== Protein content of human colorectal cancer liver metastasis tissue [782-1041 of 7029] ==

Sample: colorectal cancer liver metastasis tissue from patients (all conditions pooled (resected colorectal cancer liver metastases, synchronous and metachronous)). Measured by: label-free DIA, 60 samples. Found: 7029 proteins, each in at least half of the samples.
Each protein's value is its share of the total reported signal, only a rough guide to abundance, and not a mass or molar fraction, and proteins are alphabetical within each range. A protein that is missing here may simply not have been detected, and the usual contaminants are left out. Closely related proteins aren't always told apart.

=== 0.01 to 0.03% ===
gene	protein name
AARS1	Alanine--tRNA ligase, cytoplasmic
ABAT	4-aminobutyrate aminotransferase, mitochondrial
ACADS	Short-chain specific acyl-CoA dehydrogenase, mitochondrial
ACADSB	Short/branched chain specific acyl-CoA dehydrogenase, mitochondrial
ACAT2	Acetyl-CoA acetyltransferase, cytosolic
ADH1A	Alcohol dehydrogenase 1A
AGMAT	Guanidino acid hydrolase, mitochondrial
AHSA1	Activator of 90 kDa heat shock protein ATPase homolog 1
AK1	Adenylate kinase isoenzyme 1
AK4	Adenylate kinase 4, mitochondrial
AKR7A2	Aflatoxin B1 aldehyde reductase member 2
ALDH18A1	Delta-1-pyrroline-5-carboxylate synthase
ALDOC	Fructose-bisphosphate aldolase C
ALOX5AP	Arachidonate 5-lipoxygenase-activating protein
ANP32B	Acidic leucine-rich nuclear phosphoprotein 32 family member B
AOC3	Amine oxidase [copper-containing] 3
AP2A1	AP-2 complex subunit alpha-1
AP2B1/AP1B1	AP-2 complex subunit beta
AP2S1	AP-2 complex subunit sigma
APEH	Acylamino-acid-releasing enzyme
APOC1	Apolipoprotein C-I
ARF6	ADP-ribosylation factor 6
ARG1	Arginase-1
ARL8A	ADP-ribosylation factor-like protein 8A
ARL8B/ARL8A	ADP-ribosylation factor-like protein 8B
ASPH	Aspartyl/asparaginyl beta-hydroxylase
ASPN	Asporin
ATP5MF	ATP synthase F(0) complex subunit f, mitochondrial
ATP6V1B2	V-type proton ATPase subunit B, brain isoform
B2M	Beta-2-microglobulin
BUB3	Mitotic checkpoint protein BUB3
CAPN2	Calpain-2 catalytic subunit
CAPNS1/CAPNS2	Calpain small subunit 1
CAPZA2	F-actin-capping protein subunit alpha-2
CCT5	T-complex protein 1 subunit epsilon
CD47	Leukocyte surface antigen CD47
CDC37	Hsp90 co-chaperone Cdc37
CDH1	Cadherin-1
CISD2	CDGSH iron-sulfur domain-containing protein 2
CLEC3B	Tetranectin
CNN2	Calponin-2
CNPY2	Protein canopy homolog 2
COL5A2	Collagen alpha-2(V) chain
COPE	Coatomer subunit epsilon
COPG1	Coatomer subunit gamma-1
CORO1B	Coronin-1B
CORO1C	Coronin-1C
COX6B1	Cytochrome c oxidase subunit 6B1
CPNE1	Copine-1
CPNE3	Copine-3
CPT1A	Carnitine O-palmitoyltransferase 1, liver isoform
CROCC	Rootletin
CTNNB1	Catenin beta-1
CTSS	Cathepsin S
CYB5A	Cytochrome b5
CYC1	Cytochrome c1, heme protein, mitochondrial
CYCS	Cytochrome c
DAZAP1	DAZ-associated protein 1
DBI	Acyl-CoA-binding protein
DBNL	Drebrin-like protein
DDAH1	N(G),N(G)-dimethylarginine dimethylaminohydrolase 1
DDX1	ATP-dependent RNA helicase DDX1
DDX5	Probable ATP-dependent RNA helicase DDX5
DLAT	Dihydrolipoyllysine-residue acetyltransferase component of pyruvate dehydrogenase complex, mitochondrial
DLD	Dihydrolipoyl dehydrogenase, mitochondrial
DNPEP	Aspartyl aminopeptidase
DPP3	Dipeptidyl peptidase 3
DPT	Dermatopontin
DPYSL4	Dihydropyrimidinase-related protein 4
DSG2	Desmoglein-2
DSP	Desmoplakin
EHD4/EHD3	EH domain-containing protein 4
EIF2S3/EIF2S3B	Eukaryotic translation initiation factor 2 subunit 3
EIF3A	Eukaryotic translation initiation factor 3 subunit A
EIF3B	Eukaryotic translation initiation factor 3 subunit B
EIF4B	Eukaryotic translation initiation factor 4B
EPRS1	Bifunctional glutamate/proline--tRNA ligase
ETF1	Eukaryotic peptide chain release factor subunit 1
FAM162A	Protein FAM162A
FBLN2	Fibulin-2
FBLN5	Fibulin-5
FIS1	Mitochondrial fission 1 protein
GALE	UDP-glucose 4-epimerase
GALM	Galactose mutarotase
GATM	Glycine amidinotransferase, mitochondrial
GET3	ATPase GET3
GFUS	GDP-L-fucose synthase
GLB1	Beta-galactosidase
GLOD4	Glyoxalase domain-containing protein 4
GMDS	GDP-mannose 4,6 dehydratase
GSS	Glutathione synthetase
GYG1	Glycogenin-1
HEBP1	Heme-binding protein 1
HIBCH	3-hydroxyisobutyryl-CoA hydrolase, mitochondrial
HK1	Hexokinase-1
HLA-DPB1	HLA class II histocompatibility antigen, DP beta 1 chain
HLA-DQA2/HLA-DRA	HLA class II histocompatibility antigen, DQ alpha 2 chain
HNMT	Histamine N-methyltransferase
HNRNPAB	Heterogeneous nuclear ribonucleoprotein A/B
HNRNPUL1	Heterogeneous nuclear ribonucleoprotein U-like protein 1
HP1BP3	Heterochromatin protein 1-binding protein 3
HSDL2	Hydroxysteroid dehydrogenase-like protein 2
HTATIP2	Protein HTATIP2
IARS1	Isoleucine--tRNA ligase, cytoplasmic
IARS2	Isoleucine--tRNA ligase, mitochondrial
IDH3A	Isocitrate dehydrogenase [NAD] subunit alpha, mitochondrial
IGHV3-33/IGHV3-30/IGHV3-30-5/…	Immunoglobulin heavy variable 3-33
IGKV1D-12/IGKV1D-39/IGKV1-12/…	Immunoglobulin kappa variable 1D-12
IGLV1-47	Immunoglobulin lambda variable 1-47
IGLV3-21	Immunoglobulin lambda variable 3-21
IPO5	Importin-5
JCHAIN	Immunoglobulin J chain
KHDRBS2/KHDRBS3/KHDRBS1	KH domain-containing, RNA-binding, signal transduction-associated protein 2
LAMC1	Laminin subunit gamma-1
LARS1	Leucine--tRNA ligase, cytoplasmic
LBR	Delta(14)-sterol reductase LBR
LGALS9	Galectin-9
LMAN1	Protein ERGIC-53
MATR3	Matrin-3
ME2	NAD-dependent malic enzyme, mitochondrial
MOGS	Mannosyl-oligosaccharide glucosidase
MTDH	Protein LYRIC
MUC13	Mucin-13
MYDGF	Myeloid-derived growth factor
MYH10	Myosin-10
MYOF	Myoferlin
NAGK	N-acetyl-D-glucosamine kinase
NANS	N-acetylneuraminate-9-phosphate synthase
NAPA	Alpha-soluble NSF attachment protein
NAPRT	Nicotinate phosphoribosyltransferase
NARS1	Asparagine--tRNA ligase, cytoplasmic
NCEH1	Neutral cholesterol ester hydrolase 1
NCF2	Neutrophil cytosol factor 2
NDUFA13	NADH dehydrogenase [ubiquinone] 1 alpha subcomplex subunit 13
NDUFA4	Cytochrome c oxidase subunit NDUFA4
NDUFS1	NADH-ubiquinone oxidoreductase 75 kDa subunit, mitochondrial
NHERF1	Na(+)/H(+) exchange regulatory cofactor NHE-RF1
NID1	Nidogen-1
NIPSNAP2	Protein NipSnap homolog 2
NPEPPSL1/NPEPPS	Puromycin-sensitive aminopeptidase-like protein
NQO1	NAD(P)H dehydrogenase [quinone] 1
NSF	Vesicle-fusing ATPase
NUDT5	ADP-sugar pyrophosphatase
OGDH	2-oxoglutarate dehydrogenase complex component E1
OGN	Mimecan
OLA1	Obg-like ATPase 1
ORM2	Alpha-1-acid glycoprotein 2
OSTF1	Osteoclast-stimulating factor 1
OTUB1	Ubiquitin thioesterase OTUB1
PAFAH1B1	Platelet-activating factor acetylhydrolase IB subunit beta
PAFAH1B3	Platelet-activating factor acetylhydrolase IB subunit alpha1
PALLD	Palladin
PARP1	Poly [ADP-ribose] polymerase 1
PCOLCE	Procollagen C-endopeptidase enhancer 1
PDLIM3	PDZ and LIM domain protein 3
PDLIM5	PDZ and LIM domain protein 5
PDLIM7	PDZ and LIM domain protein 7
PDXK	Pyridoxal kinase
PFKP	ATP-dependent 6-phosphofructokinase, platelet type
PGM1	Phosphoglucomutase-1
PGRMC2	Membrane-associated progesterone receptor component 2
PLD3	5'-3' exonuclease PLD3
PLIN3	Perilipin-3
POF1B	Protein POF1B
POR	NADPH--cytochrome P450 reductase
PPIF	Peptidyl-prolyl cis-trans isomerase F, mitochondrial
PPP1CB	Serine/threonine-protein phosphatase PP1-beta catalytic subunit
PPP2R1A	Serine/threonine-protein phosphatase 2A 65 kDa regulatory subunit A alpha isoform
PREP	Prolyl endopeptidase
PRMT1	Protein arginine N-methyltransferase 1
PRPF19	Pre-mRNA-processing factor 19
PSMB4	Proteasome subunit beta type-4
PSMB9	Proteasome subunit beta type-9
PSMC2	26S proteasome regulatory subunit 7
PSMC3	26S proteasome regulatory subunit 6A
PSMC5	26S proteasome regulatory subunit 8
PSMD11	26S proteasome non-ATPase regulatory subunit 11
PSMD13	26S proteasome non-ATPase regulatory subunit 13
PSMD14	26S proteasome non-ATPase regulatory subunit 14
PSME2	Proteasome activator complex subunit 2
PTGR1	Prostaglandin reductase 1
PTMS	Parathymosin
PUF60	Poly(U)-binding-splicing factor PUF60
QARS1	Glutamine--tRNA ligase
QDPR	Dihydropteridine reductase
RAB18	Ras-related protein Rab-18
RAB33B/RAB33A	Ras-related protein Rab-33B
RAB8A/RAB8B	Ras-related protein Rab-8A
RAD23B/RAD23A	UV excision repair protein RAD23 homolog B
RANBP1	Ran-specific GTPase-activating protein
RARS1	Arginine--tRNA ligase, cytoplasmic
RBBP7	Histone-binding protein RBBP7
RBM8A	RNA-binding protein 8A
RBP1	Retinol-binding protein 1
RCC2	Protein RCC2
RCN1	Reticulocalbin-1
RECQL	ATP-dependent DNA helicase Q1
RHOG	Rho-related GTP-binding protein RhoG
RNASE3	Eosinophil cationic protein
RPL21	Large ribosomal subunit protein eL21
RPL24	Large ribosomal subunit protein eL24
RPL38	Large ribosomal subunit protein eL38
RSU1	Ras suppressor protein 1
RTN3	Reticulon-3
RUVBL1	RuvB-like 1
RUVBL2	RuvB-like 2
SAR1A	Small COPII coat GTPase SAR1A
SCARB2	Lysosome membrane protein 2
SCCPDH	Saccharopine dehydrogenase-like oxidoreductase
SDC1	Syndecan-1
SDCBP	Syntenin-1
SEC11A	Signal peptidase complex catalytic subunit SEC11A
SEC23A	Protein transport protein Sec23A
SEC31A	Protein transport protein Sec31A
SEC61A2/SEC61A1	Protein transport protein Sec61 subunit alpha isoform 2
SEPTIN11/SEPTIN8/SEPTIN6	Septin-11
SEPTIN9	Septin-9
SERBP1	SERPINE1 mRNA-binding protein 1
SF3B1	Splicing factor 3B subunit 1
SFXN3	Sideroflexin-3
SLC25A1	Tricarboxylate transport protein, mitochondrial
SLC25A11	Mitochondrial 2-oxoglutarate/malate carrier protein
SNRNP70	U1 small nuclear ribonucleoprotein 70 kDa
SNRPD1	Small nuclear ribonucleoprotein Sm D1
SNRPD2	Small nuclear ribonucleoprotein Sm D2
SNRPE	Small nuclear ribonucleoprotein E
SNU13	NHP2-like protein 1
SPCS2	Signal peptidase complex subunit 2
SPR	Sepiapterin reductase
SRP14	Signal recognition particle 14 kDa protein
SRP9	Signal recognition particle 9 kDa protein
STAT1	Signal transducer and activator of transcription 1-alpha/beta
STMN1	Stathmin
STX7	Syntaxin-7
SUCLA2	Succinate--CoA ligase [ADP-forming] subunit beta, mitochondrial
SURF4	Surfeit locus protein 4
TAP1	Antigen peptide transporter 1
TAPBP	Tapasin
TARS3/TARS1	Threonine--tRNA ligase 2, cytoplasmic
TECR	Very-long-chain enoyl-CoA reductase
TES	Testin
TFG	Protein TFG
TKFC	Triokinase/FMN cyclase
TMED9	Transmembrane emp24 domain-containing protein 9
TMT1A	Thiol S-methyltransferase TMT1A
TOMM40	Mitochondrial import receptor subunit TOM40 homolog
TPM2	Tropomyosin beta chain
TSN	Translin
TWF2/TWF1	Twinfilin-2
TXNL1	Thioredoxin-like protein 1
U2AF2	Splicing factor U2AF 65 kDa subunit
UBE2K	Ubiquitin-conjugating enzyme E2 K
UFM1	Ubiquitin-fold modifier 1
UGGT1	UDP-glucose:glycoprotein glucosyltransferase 1
UQCR10	Cytochrome b-c1 complex subunit 9
USP5	Ubiquitin carboxyl-terminal hydrolase 5
VAPA	Vesicle-associated membrane protein-associated protein A
VARS1	Valine--tRNA ligase
VASP	Vasodilator-stimulated phosphoprotein
VPS29	Vacuolar protein sorting-associated protein 29